# Candida albicans Lipoyl synthase, mitochondrial (LAB5)

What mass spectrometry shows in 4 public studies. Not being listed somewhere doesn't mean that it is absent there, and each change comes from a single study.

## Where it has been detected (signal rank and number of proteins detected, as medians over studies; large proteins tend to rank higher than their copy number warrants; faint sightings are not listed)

• cultured cells [no. 1700 of 3600 (3 studies, 1300 to 2000)]
• bone marrow-derived macrophages (Mus musculus with Candida albicans) [no. 4800 of 9300 (1 study)]

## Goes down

• Candida albicans SC5314 cells; Lee medium vs YNB minimal medium: 3.2x (n=4)